Proteome of the entorhinal cortex in aged, vehicle-treated rhesus macaques (rows 1–212 of 1276)

Tissue from the entorhinal cortex was taken from aged rhesus macaques that served as vehicle-treated controls in a study of chronic 2-MPPA, a brain-penetrant inhibitor of glutamate carboxypeptidase II (GCPII). The entorhinal cortex is among the first regions to develop tau pathology in Alzheimer's disease, and aged macaques naturally develop amyloid plaques and tau pathology. Proteins were extracted from whole homogenized tissue and quantified by label-free mass spectrometry.

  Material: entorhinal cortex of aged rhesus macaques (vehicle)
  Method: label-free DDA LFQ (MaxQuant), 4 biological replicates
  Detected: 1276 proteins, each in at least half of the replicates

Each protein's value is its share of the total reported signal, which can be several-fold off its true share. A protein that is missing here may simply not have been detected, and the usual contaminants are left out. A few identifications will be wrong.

rank,gene,protein,share (%)
1,GLNC1,Globin C1,8.7
2,HBB,Hemoglobin subunit beta,7.5
3,TUBA1B,,3.7
4,TUBB2B,,3.3
5,ACTG1,"Actin, cytoplasmic 1",2.4
6,CKB,Creatine kinase B-type,2.1
7,GAPDH,Glyceraldehyde-3-phosphate dehydrogenase,2
8,PEBP1,Phosphatidylethanolamine-binding protein 1,1.7
9,DPYSL2,Dihydropyrimidinase-related protein 2,1.7
10,TUBB4A,Tubulin beta chain,1.3
11,HBA1,Hemoglobin subunit alpha 1,1.2
12,PLP1,Myelin proteolipid protein,1
13,ATP1A1,Sodium/potassium-transporting ATPase subunit alpha,1
14,MBP,Myelin basic protein,0.96
15,TUBB,Tubulin beta chain,0.94
16,PPIA,Peptidyl-prolyl cis-trans isomerase A,0.93
17,YWHAZ,14-3-3 protein zeta/delta,0.81
18,ATP5F1B,ATP synthase subunit beta,0.79
19,ACTC1,"Actin, cytoplasmic 1",0.76
20,UCHL1,Ubiquitin carboxyl-terminal hydrolase,0.74
21,YWHAG,14-3-3 protein gamma,0.64
22,ALDOA,Fructose-bisphosphate aldolase,0.59
23,GNAO1,Guanine nucleotide-binding protein G(o) subunit alpha,0.58
24,STXBP1,Syntaxin-binding protein 1,0.55
25,MDH1,Malate dehydrogenase,0.48
26,ALDOC,Fructose-bisphosphate aldolase,0.47
27,ALB,Albumin,0.45
28,ATP1B1,Sodium/potassium-transporting ATPase subunit beta,0.45
29,VSNL1,Visinin-like protein 1,0.45
30,BASP1,Brain abundant membrane attached signal protein 1,0.44
31,MDH2,Malate dehydrogenase,0.43
32,CNP,"2',3'-cyclic-nucleotide 3'-phosphodiesterase",0.43
33,SYN1,Synapsin-1,0.43
34,ATP5F1A,ATP synthase subunit alpha,0.43
35,PGK1,Phosphoglycerate kinase,0.42
36,LDHB,L-lactate dehydrogenase,0.42
37,SNCB,Beta-synuclein,0.42
38,VAMP2,Vesicle-associated membrane protein 2,0.41
39,GSTP1,Glutathione S-transferase P,0.41
40,TPI1,Triosephosphate isomerase,0.39
41,DPYSL3,Dihydropyrimidinase like 3,0.39
42,SNCA,Alpha-synuclein,0.35
43,GAP43,Neuromodulin,0.34
44,HSP90AA1,Heat shock protein 90 alpha family class A member 1,0.34
45,CFL1,Cofilin 1,0.34
46,ENO2,phosphopyruvate hydratase,0.34
47,SLC1A3,Amino acid transporter,0.33
48,TUBA4A,Tubulin alpha chain,0.33
49,GFAP,Glial fibrillary acidic protein,0.33
50,ACO2,"Aconitate hydratase, mitochondrial",0.33
51,HSPA8,Heat shock cognate 71 kDa protein,0.32
52,ENO1,phosphopyruvate hydratase,0.32
53,ATP1A3,Sodium/potassium-transporting ATPase subunit alpha,0.32
54,GPM6A,Neuronal membrane glycoprotein M6-a,0.32
55,YWHAE,14-3-3 protein epsilon,0.32
56,N/A,Pyruvate kinase,0.32
57,SLC25A4,ADP/ATP translocase,0.31
58,GOT1,Aspartate aminotransferase,0.31
59,SNAP25,Synaptosomal-associated protein 25,0.3
60,LOC694593,phosphopyruvate hydratase,0.28
61,UBA52,Ubiquitin-ribosomal protein eL40 fusion protein,0.28
62,GDI1,Rab GDP dissociation inhibitor,0.28
63,MIF,Macrophage migration inhibitory factor,0.27
64,SYP,Synaptophysin,0.26
65,SYN2,Synapsin-2,0.26
66,RAB6B,Ras-related protein Rab-6B,0.26
67,CYCS,Cytochrome c,0.25
68,RAB3A,,0.24
69,ATP6V1A,V-type proton ATPase catalytic subunit A,0.23
70,DDX1,ATP-dependent RNA helicase,0.23
71,ARF1,ADP ribosylation factor 1,0.23
72,LDHA,L-lactate dehydrogenase,0.23
73,EEF1A2,Eukaryotic translation elongation factor 1 alpha 2,0.23
74,GPI,Glucose-6-phosphate isomerase,0.23
75,YWHAB,Tyrosine 3-monooxygenase/tryptophan 5-monooxygenase activation protein beta,0.22
76,SLC25A6,,0.22
77,TPPP,Tubulin polymerization-promoting protein,0.22
78,PGAM1,Phosphoglycerate mutase,0.22
79,SYT1,Synaptotagmin,0.22
80,CAMK2A,calcium/calmodulin-dependent protein kinase,0.21
81,SLC1A2,Amino acid transporter,0.21
82,GNB1,G protein subunit beta 1,0.2
83,CS,Citrate synthase,0.2
84,S100B,Protein S100,0.2
85,DNM1,Dynamin-1,0.2
86,GOT2,Aspartate aminotransferase,0.2
87,SEPTIN7,Septin,0.2
88,TUBA1C,,0.19
89,EEF1A1,Elongation factor 1-alpha,0.19
90,CLTC,Clathrin heavy chain,0.19
91,GLUL,Glutamine synthetase,0.19
92,PARK7,protein deglycase,0.18
93,SNCG,Gamma-synuclein,0.18
94,SLC25A3,Solute carrier family 25 member 3,0.18
95,CALM1,Calmodulin 1,0.18
96,FKBP1A,peptidylprolyl isomerase,0.17
97,NRGN,Neurogranin,0.17
98,LOC696956,Cytochrome c oxidase subunit,0.17
99,HSPD1,"60 kDa heat shock protein, mitochondrial",0.17
100,PRDX2,Peroxiredoxin-2,0.16
101,STX1B,Syntaxin-1B,0.16
102,SYNGR1,Synaptogyrin 1,0.16
103,PCMT1,Protein-L-isoaspartate O-methyltransferase,0.16
104,NME2,Nucleoside diphosphate kinase,0.15
105,NSF,Vesicle-fusing ATPase,0.15
106,ATP5F1D,,0.15
107,NCAM1,Neural cell adhesion molecule 1,0.15
108,MAPT,Microtubule-associated protein tau,0.15
109,ATP5PD,"ATP synthase peripheral stalk subunit d, mitochondrial",0.14
110,CRMP1,Dihydropyrimidinase-related protein 1,0.14
111,CRYAB,Alpha-crystallin B chain,0.14
112,VDAC1,Non-selective voltage-gated ion channel VDAC1,0.14
113,PACSIN1,Protein kinase C and casein kinase substrate in neurons protein 1,0.14
114,UQCRC2,Ubiquinol-cytochrome c reductase core protein II,0.14
115,STX1A,Syntaxin-1A,0.14
116,IDH2,Isocitrate dehydrogenase [NADP],0.14
117,GPR158,G protein-coupled receptor 158,0.13
118,CBR1,carbonyl reductase (NADPH),0.13
119,PRRT2,Proline rich transmembrane protein 2,0.13
120,PRDX6,Peroxiredoxin-6,0.13
121,COX5A,"Cytochrome c oxidase subunit 5A, mitochondrial",0.13
122,TPM3,Tropomyosin 3,0.13
123,GSTM3,glutathione transferase,0.13
124,DDAH1,Dimethylarginine dimethylaminohydrolase 1,0.12
125,QDPR,Dihydropteridine reductase,0.12
126,ATP6V1B2,Vacuolar proton pump subunit B,0.12
127,MAP2,Microtubule-associated protein,0.12
128,STMN1,Stathmin,0.12
129,LOC710798,Pyruvate kinase,0.12
130,LOC114669858,"Creatine kinase U-type, mitochondrial",0.12
131,NDRG2,Protein NDRG2,0.12
132,HINT1,Histidine triad nucleotide-binding protein 1,0.11
133,SNAP91,Clathrin coat assembly protein AP180,0.11
134,H2AC14,Histone H2A,0.11
135,PPP3CA,Serine/threonine-protein phosphatase,0.11
136,PRDX5,Peroxiredoxin-5,0.11
137,GDA,Guanine deaminase,0.11
138,CADM3,Cell adhesion molecule 3,0.11
139,VDAC2,Non-selective voltage-gated ion channel VDAC2,0.11
140,SLC29A1,Heat shock protein 90 alpha family class B member 1,0.11
141,GLUD1,"Glutamate dehydrogenase 1, mitochondrial",0.11
142,FSCN1,Fascin,0.1
143,MAPK1,Mitogen-activated protein kinase,0.1
144,ATP5ME,"ATP synthase F(0) complex subunit e, mitochondrial",0.1
145,H2BC12,,0.1
146,PALM,Paralemmin-1,0.1
147,CRIP2,Cysteine-rich protein 2,0.1
148,TKT,Transketolase,0.1
149,SH3GL2,"SH3 domain containing GRB2 like 2, endophilin A1",0.099
150,ATP2B1,Calcium-transporting ATPase,0.098
151,UQCRB,Cytochrome b-c1 complex subunit 7,0.097
152,BIN1,Bridging integrator 1,0.096
153,PPP2R1A,Protein phosphatase 2 scaffold subunit Aalpha,0.096
154,TALDO1,Transaldolase,0.095
155,CD47,Leukocyte surface antigen CD47,0.095
156,UBE2N,E2 ubiquitin-conjugating enzyme,0.092
157,NPEPPS,Aminopeptidase,0.091
158,MARCKS,Myristoylated alanine-rich C-kinase substrate,0.091
159,ANXA6,Annexin,0.09
160,PTCD1,,0.09
161,RAC1,small monomeric GTPase,0.09
162,CYC1,"Cytochrome c1, heme protein, mitochondrial",0.09
163,AP2B1,AP complex subunit beta,0.09
164,HPRT1,Hypoxanthine phosphoribosyltransferase,0.088
165,ARHGDIA,Rho GDP-dissociation inhibitor 1,0.087
166,HK1,hexokinase,0.086
167,MT-CO2,Cytochrome c oxidase subunit 2,0.085
168,SOD2,"Superoxide dismutase [Mn], mitochondrial",0.085
169,SIRPA,Signal regulatory protein alpha,0.085
170,CAMK2B,calcium/calmodulin-dependent protein kinase,0.084
171,LOC711440,NADP-dependent oxidoreductase domain-containing protein,0.084
172,LOC115945175,Histone H4,0.084
173,ATP5F1C,ATP synthase subunit gamma,0.083
174,ATP1B2,Sodium/potassium-transporting ATPase subunit beta,0.082
175,THY1,Thy-1 membrane glycoprotein,0.082
176,UQCRC1,"Cytochrome b-c1 complex subunit 1, mitochondrial",0.082
177,CSTB,Cystatin-B,0.082
178,LOC715954,Ig-like domain-containing protein,0.081
179,YWHAQ,14-3-3 protein theta,0.081
180,SEPTIN11,Septin,0.081
181,ANXA5,Annexin,0.081
182,PRDX1,Peroxiredoxin-1,0.08
183,DNAJC5,DnaJ homolog subfamily C member 5,0.08
184,RAB14,Ras-related protein Rab-14,0.079
185,TAGLN2,Transgelin,0.079
186,GSTM5,Glutathione S-transferase,0.078
187,IDH3A,"Isocitrate dehydrogenase [NAD] subunit, mitochondrial",0.077
188,PFN2,Profilin,0.076
189,CRYM,Ketimine reductase mu-crystallin,0.076
190,MAOB,Amine oxidase,0.075
191,PFKM,ATP-dependent 6-phosphofructokinase,0.075
192,HSPE1,"10 kDa heat shock protein, mitochondrial",0.075
193,COX4I1,Cytochrome c oxidase subunit 4,0.074
194,UBA1,Ubiquitin-like modifier-activating enzyme 1,0.074
195,AMPH,Amphiphysin,0.074
196,CDC42,Cell division control protein 42 homolog,0.073
197,LOC700087,"Cytochrome b-c1 complex subunit Rieske, mitochondrial",0.072
198,ATP5PB,ATP synthase subunit b,0.072
199,TUFM,Elongation factor Tu,0.071
200,OXCT1,Succinyl-CoA:3-ketoacid-coenzyme A transferase,0.071
201,PURA,,0.071
202,NAPB,NSF attachment protein beta,0.07
203,GNAI1,Guanine nucleotide-binding protein G(i) subunit alpha-1,0.07
204,FABP7,Fatty acid binding protein 7,0.07
205,IGSF8,Immunoglobulin superfamily member 8,0.069
206,PEA15,Astrocytic phosphoprotein PEA-15,0.069
207,AP2M1,AP-2 complex subunit mu,0.069
208,TXN,Thioredoxin,0.069
209,CCT3,T-complex protein 1 subunit gamma,0.069
210,ATP6V1E1,ATPase H+ transporting V1 subunit E1,0.068
211,PRDX3,"Thioredoxin-dependent peroxide reductase, mitochondrial",0.068
212,VCP,Transitional endoplasmic reticulum ATPase,0.067

Hemoglobin chains and globin C1 lead the list, and albumin is also present, so blood retained in the tissue makes a large contribution. Beneath them are the usual abundant brain proteins: tubulins, actin, creatine kinase B, glycolytic enzymes, myelin proteins (PLP1, MBP, CNP) and presynaptic proteins such as STXBP1, synapsin-1, VAMP2 and the synucleins.